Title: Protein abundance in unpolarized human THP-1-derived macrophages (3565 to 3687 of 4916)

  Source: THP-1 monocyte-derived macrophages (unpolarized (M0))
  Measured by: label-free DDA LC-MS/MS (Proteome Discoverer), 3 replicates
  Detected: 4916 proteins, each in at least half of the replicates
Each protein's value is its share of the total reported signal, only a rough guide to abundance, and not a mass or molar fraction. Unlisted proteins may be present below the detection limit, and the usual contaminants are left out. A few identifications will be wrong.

{"Gene": "POGLUT1", "Name": "Protein O-glucosyltransferase 1", "Abundance (ppm)": 7.9}
{"Gene": "DOK1", "Name": "Docking protein 1", "Abundance (ppm)": 7.9}
{"Gene": "WDR4", "Name": "tRNA (guanine-N(7)-)-methyltransferase non-catalytic subunit WDR4", "Abundance (ppm)": 7.9}
{"Gene": "COMMD6", "Name": "COMM domain-containing protein 6", "Abundance (ppm)": 7.9}
{"Gene": "RBMX2", "Name": "RNA-binding motif protein, X-linked 2", "Abundance (ppm)": 7.8}
{"Gene": "NLRX1", "Name": "NLR family member X1", "Abundance (ppm)": 7.8}
{"Gene": "SCRIB", "Name": "Protein scribble homolog", "Abundance (ppm)": 7.8}
{"Gene": "CRELD1", "Name": "Protein disulfide isomerase CRELD1", "Abundance (ppm)": 7.8}
{"Gene": "ETFDH", "Name": "Electron transfer flavoprotein-ubiquinone oxidoreductase, mitochondrial", "Abundance (ppm)": 7.8}
{"Gene": "MCAT", "Name": "Malonyl-CoA-acyl carrier protein transacylase, mitochondrial", "Abundance (ppm)": 7.8}
{"Gene": "PRCC", "Name": "Proline-rich protein PRCC", "Abundance (ppm)": 7.8}
{"Gene": "EPS8", "Name": "Epidermal growth factor receptor kinase substrate 8", "Abundance (ppm)": 7.8}
{"Gene": "ST3GAL1", "Name": "CMP-N-acetylneuraminate-beta-galactosamide-alpha-2,3-sialyltransferase 1", "Abundance (ppm)": 7.8}
{"Gene": "PGPEP1", "Name": "Pyroglutamyl-peptidase 1", "Abundance (ppm)": 7.8}
{"Gene": "INSR", "Name": "Insulin receptor", "Abundance (ppm)": 7.7}
{"Gene": "SIN3A", "Name": "Paired amphipathic helix protein Sin3a", "Abundance (ppm)": 7.7}
{"Gene": "OSBPL2", "Name": "Oxysterol-binding protein-related protein 2", "Abundance (ppm)": 7.7}
{"Gene": "ITSN2", "Name": "Intersectin-2", "Abundance (ppm)": 7.7}
{"Gene": "HSPA13", "Name": "Heat shock 70 kDa protein 13", "Abundance (ppm)": 7.7}
{"Gene": "SLC5A3", "Name": "Sodium/myo-inositol cotransporter", "Abundance (ppm)": 7.7}
{"Gene": "NBN", "Name": "Nibrin", "Abundance (ppm)": 7.6}
{"Gene": "EXOSC3", "Name": "Exosome complex component RRP40", "Abundance (ppm)": 7.6}
{"Gene": "RDH14", "Name": "Retinol dehydrogenase 14", "Abundance (ppm)": 7.6}
{"Gene": "TACO1", "Name": "Translational activator of cytochrome c oxidase 1", "Abundance (ppm)": 7.6}
{"Gene": "AARSD1", "Name": "Alanyl-tRNA editing protein Aarsd1", "Abundance (ppm)": 7.6}
{"Gene": "MT-ND1", "Name": "NADH-ubiquinone oxidoreductase chain 1", "Abundance (ppm)": 7.6}
{"Gene": "GIPC1", "Name": "PDZ domain-containing protein GIPC1", "Abundance (ppm)": 7.6}
{"Gene": "MACROH2A2", "Name": "Core histone macro-H2A.2", "Abundance (ppm)": 7.6}
{"Gene": "PHLDB1", "Name": "Pleckstrin homology-like domain family B member 1", "Abundance (ppm)": 7.5}
{"Gene": "TRAPPC2L", "Name": "Trafficking protein particle complex subunit 2-like protein", "Abundance (ppm)": 7.5}
{"Gene": "PPP6R2", "Name": "Serine/threonine-protein phosphatase 6 regulatory subunit 2", "Abundance (ppm)": 7.5}
{"Gene": "PRPF18", "Name": "Pre-mRNA-splicing factor 18", "Abundance (ppm)": 7.4}
{"Gene": "PAG1", "Name": "Phosphoprotein associated with glycosphingolipid-enriched microdomains 1", "Abundance (ppm)": 7.4}
{"Gene": "SAMD9L", "Name": "Sterile alpha motif domain-containing protein 9-like", "Abundance (ppm)": 7.4}
{"Gene": "BRAP", "Name": "BRCA1-associated protein", "Abundance (ppm)": 7.4}
{"Gene": "BCL10", "Name": "B-cell lymphoma/leukemia 10", "Abundance (ppm)": 7.4}
{"Gene": "NAA30", "Name": "N-alpha-acetyltransferase 30", "Abundance (ppm)": 7.4}
{"Gene": "IFIT2", "Name": "Interferon-induced protein with tetratricopeptide repeats 2", "Abundance (ppm)": 7.4}
{"Gene": "LYST", "Name": "Lysosomal-trafficking regulator", "Abundance (ppm)": 7.4}
{"Gene": "ASMTL", "Name": "Probable bifunctional dTTP/UTP pyrophosphatase/methyltransferase protein", "Abundance (ppm)": 7.4}
{"Gene": "UBE2E1", "Name": "Ubiquitin-conjugating enzyme E2 E1", "Abundance (ppm)": 7.4}
{"Gene": "CWF19L1", "Name": "CWF19-like protein 1", "Abundance (ppm)": 7.4}
{"Gene": "OXR1", "Name": "Oxidation resistance protein 1", "Abundance (ppm)": 7.4}
{"Gene": "TIMM10", "Name": "Mitochondrial import inner membrane translocase subunit Tim10", "Abundance (ppm)": 7.3}
{"Gene": "MPDU1", "Name": "Mannose-P-dolichol utilization defect 1 protein", "Abundance (ppm)": 7.3}
{"Gene": "CETN2", "Name": "Centrin-2", "Abundance (ppm)": 7.3}
{"Gene": "SLC25A19", "Name": "Mitochondrial thiamine pyrophosphate carrier", "Abundance (ppm)": 7.3}
{"Gene": "FHL1", "Name": "Four and a half LIM domains protein 1", "Abundance (ppm)": 7.3}
{"Gene": "RBKS", "Name": "Ribokinase", "Abundance (ppm)": 7.3}
{"Gene": "RFC5", "Name": "Replication factor C subunit 5", "Abundance (ppm)": 7.3}
{"Gene": "GSPT2", "Name": "Eukaryotic peptide chain release factor GTP-binding subunit ERF3B", "Abundance (ppm)": 7.2}
{"Gene": "XRN1", "Name": "5'-3' exoribonuclease 1", "Abundance (ppm)": 7.2}
{"Gene": "NDUFAF3", "Name": "NADH dehydrogenase [ubiquinone] 1 alpha subcomplex assembly factor 3", "Abundance (ppm)": 7.2}
{"Gene": "XPO4", "Name": "Exportin-4", "Abundance (ppm)": 7.2}
{"Gene": "KDM4A", "Name": "Lysine-specific demethylase 4A", "Abundance (ppm)": 7.2}
{"Gene": "IL10RB", "Name": "Interleukin-10 receptor subunit beta", "Abundance (ppm)": 7.2}
{"Gene": "DIMT1", "Name": "Dimethyladenosine transferase", "Abundance (ppm)": 7.2}
{"Gene": "RNF31", "Name": "E3 ubiquitin-protein ligase RNF31", "Abundance (ppm)": 7.2}
{"Gene": "C9orf78", "Name": "Splicing factor C9orf78", "Abundance (ppm)": 7.2}
{"Gene": "AGT", "Name": "Angiotensinogen", "Abundance (ppm)": 7.2}
{"Gene": "CWC27", "Name": "Spliceosome-associated protein CWC27 homolog", "Abundance (ppm)": 7.2}
{"Gene": "MRPS30", "Name": "Large ribosomal subunit protein mL65", "Abundance (ppm)": 7.2}
{"Gene": "EXOSC5", "Name": "Exosome complex component RRP46", "Abundance (ppm)": 7.1}
{"Gene": "HSBP1", "Name": "Heat shock factor-binding protein 1", "Abundance (ppm)": 7.1}
{"Gene": "CIAO2B", "Name": "Cytosolic iron-sulfur assembly component 2B", "Abundance (ppm)": 7.1}
{"Gene": "P2RX4", "Name": "P2X purinoceptor 4", "Abundance (ppm)": 7.1}
{"Gene": "S100P", "Name": "Protein S100-P", "Abundance (ppm)": 7.1}
{"Gene": "TBXAS1", "Name": "Thromboxane-A synthase", "Abundance (ppm)": 7.1}
{"Gene": "FASTKD5", "Name": "FAST kinase domain-containing protein 5, mitochondrial", "Abundance (ppm)": 7.1}
{"Gene": "DCAF1", "Name": "DDB1- and CUL4-associated factor 1", "Abundance (ppm)": 7.1}
{"Gene": "GATD1", "Name": "Glutamine amidotransferase-like class 1 domain-containing protein 1", "Abundance (ppm)": 7.1}
{"Gene": "COQ9", "Name": "Ubiquinone biosynthesis protein COQ9, mitochondrial", "Abundance (ppm)": 7.1}
{"Gene": "RRP8", "Name": "Ribosomal RNA-processing protein 8", "Abundance (ppm)": 7.1}
{"Gene": "NUDT16L1", "Name": "Tudor-interacting repair regulator protein", "Abundance (ppm)": 7}
{"Gene": "NUB1", "Name": "NEDD8 ultimate buster 1", "Abundance (ppm)": 7}
{"Gene": "CALCOCO1", "Name": "Calcium-binding and coiled-coil domain-containing protein 1", "Abundance (ppm)": 7}
{"Gene": "GBP5", "Name": "Guanylate-binding protein 5", "Abundance (ppm)": 7}
{"Gene": "INTS9", "Name": "Integrator complex subunit 9", "Abundance (ppm)": 7}
{"Gene": "TOX4", "Name": "TOX high mobility group box family member 4", "Abundance (ppm)": 7}
{"Gene": "MCU", "Name": "Calcium uniporter protein, mitochondrial", "Abundance (ppm)": 7}
{"Gene": "SIRT6", "Name": "NAD-dependent protein deacylase sirtuin-6", "Abundance (ppm)": 7}
{"Gene": "PTPN2", "Name": "Tyrosine-protein phosphatase non-receptor type 2", "Abundance (ppm)": 7}
{"Gene": "TNFAIP8", "Name": "Tumor necrosis factor alpha-induced protein 8", "Abundance (ppm)": 7}
{"Gene": "MRPL21", "Name": "Large ribosomal subunit protein bL21m", "Abundance (ppm)": 7}
{"Gene": "RMC1", "Name": "Regulator of MON1-CCZ1 complex", "Abundance (ppm)": 7}
{"Gene": "ATF3", "Name": "Cyclic AMP-dependent transcription factor ATF-3", "Abundance (ppm)": 7}
{"Gene": "TXNDC9", "Name": "Thioredoxin domain-containing protein 9", "Abundance (ppm)": 6.9}
{"Gene": "OSTM1", "Name": "Osteopetrosis-associated transmembrane protein 1", "Abundance (ppm)": 6.9}
{"Gene": "PALM2AKAP2", "Name": "PALM2-AKAP2 fusion protein", "Abundance (ppm)": 6.9}
{"Gene": "SPC24", "Name": "Kinetochore protein Spc24", "Abundance (ppm)": 6.9}
{"Gene": "DCTN6", "Name": "Dynactin subunit 6", "Abundance (ppm)": 6.9}
{"Gene": "BAG5", "Name": "BAG family molecular chaperone regulator 5", "Abundance (ppm)": 6.9}
{"Gene": "HAX1", "Name": "HCLS1-associated protein X-1", "Abundance (ppm)": 6.9}
{"Gene": "FTL", "Name": "Ferritin light chain", "Abundance (ppm)": 6.9}
{"Gene": "ZNF330", "Name": "Zinc finger protein 330", "Abundance (ppm)": 6.9}
{"Gene": "UNC13D", "Name": "Protein unc-13 homolog D", "Abundance (ppm)": 6.9}
{"Gene": "GTF2E2", "Name": "Transcription initiation factor IIE subunit beta", "Abundance (ppm)": 6.9}
{"Gene": "INA", "Name": "Alpha-internexin", "Abundance (ppm)": 6.8}
{"Gene": "FRYL", "Name": "Protein furry homolog-like", "Abundance (ppm)": 6.8}
{"Gene": "ZNF512", "Name": "Zinc finger protein 512", "Abundance (ppm)": 6.8}
{"Gene": "ISCU", "Name": "Iron-sulfur cluster assembly enzyme ISCU", "Abundance (ppm)": 6.8}
{"Gene": "COG6", "Name": "Conserved oligomeric Golgi complex subunit 6", "Abundance (ppm)": 6.8}
{"Gene": "DPYD", "Name": "Dihydropyrimidine dehydrogenase [NADP(+)]", "Abundance (ppm)": 6.8}
{"Gene": "APH1A", "Name": "Gamma-secretase subunit APH-1A", "Abundance (ppm)": 6.7}
{"Gene": "RFT1", "Name": "Man(5)GlcNAc(2)-PP-dolichol translocation protein RFT1", "Abundance (ppm)": 6.7}
{"Gene": "MRAS", "Name": "Ras-related protein M-Ras", "Abundance (ppm)": 6.7}
{"Gene": "CDC16", "Name": "Cell division cycle protein 16 homolog", "Abundance (ppm)": 6.7}
{"Gene": "NUBP2", "Name": "Cytosolic Fe-S cluster assembly factor NUBP2", "Abundance (ppm)": 6.7}
{"Gene": "BAG1", "Name": "BAG family molecular chaperone regulator 1", "Abundance (ppm)": 6.7}
{"Gene": "SENP3", "Name": "Sentrin-specific protease 3", "Abundance (ppm)": 6.7}
{"Gene": "BTN2A1", "Name": "Butyrophilin subfamily 2 member A1", "Abundance (ppm)": 6.7}
{"Gene": "STRIP1", "Name": "Striatin-interacting protein 1", "Abundance (ppm)": 6.7}
{"Gene": "CYP19A1", "Name": "Aromatase", "Abundance (ppm)": 6.6}
{"Gene": "NGDN", "Name": "Neuroguidin", "Abundance (ppm)": 6.6}
{"Gene": "SELENON", "Name": "Selenoprotein N", "Abundance (ppm)": 6.6}
{"Gene": "UBE4B", "Name": "Ubiquitin conjugation factor E4 B", "Abundance (ppm)": 6.6}
{"Gene": "NUDT19", "Name": "Acyl-coenzyme A diphosphatase NUDT19", "Abundance (ppm)": 6.6}
{"Gene": "C2orf76", "Name": "UPF0538 protein C2orf76", "Abundance (ppm)": 6.6}
{"Gene": "PHAX", "Name": "Phosphorylated adapter RNA export protein", "Abundance (ppm)": 6.6}
{"Gene": "RABL3", "Name": "Rab-like protein 3", "Abundance (ppm)": 6.6}
{"Gene": "CLGN", "Name": "Calmegin", "Abundance (ppm)": 6.6}
{"Gene": "ZCCHC8", "Name": "Zinc finger CCHC domain-containing protein 8", "Abundance (ppm)": 6.6}
{"Gene": "PTPRA", "Name": "Receptor-type tyrosine-protein phosphatase alpha", "Abundance (ppm)": 6.6}